== Bos taurus PPA2 (inorganic diphosphatase) ==

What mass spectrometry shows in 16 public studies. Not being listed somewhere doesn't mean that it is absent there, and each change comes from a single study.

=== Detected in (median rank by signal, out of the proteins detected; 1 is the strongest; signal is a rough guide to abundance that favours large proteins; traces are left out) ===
  sperm [rank 470 of 1700 (3 studies, 430 to 490)]
  arcuate nucleus [rank 790 of 4300 (1 study)]
  anterior pituitary [rank 770 of 3800 (1 study)]
  kidney [rank 960 of 5200 (1 study)]
  MDBK cells (Bos taurus with Caprine alphaherpesvirus 1) [rank 830 of 3100 (1 study)]
  testis [rank 990 of 4400 (1 study)]
  MDBK cells [rank 880 of 3100 (1 study)]
  rumen epithelium [rank 930 of 3000 (1 study)]
  cumulus cells [rank 920 of 2100 (1 study)]
  blastocyst [rank 1000 of 2300 (1 study)]
  myoblasts [rank 1800 of 4800 (1 study)]
  corpus luteum [rank 1200 of 1700 (1 study)]
  granulosa cells [rank 2300 of 4100 (1 study)]
  submandibular gland [rank 2100 of 3100 (1 study)]

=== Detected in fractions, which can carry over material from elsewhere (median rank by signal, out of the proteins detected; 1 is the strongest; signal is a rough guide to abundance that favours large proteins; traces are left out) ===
  heart, mitochondria [rank 310 of 3500 (1 study)]

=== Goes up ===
  corpus luteum of German Fleckvieh dairy cows | estrous cycle day 8-12 vs day 5-7 | 3.1-fold (n=8)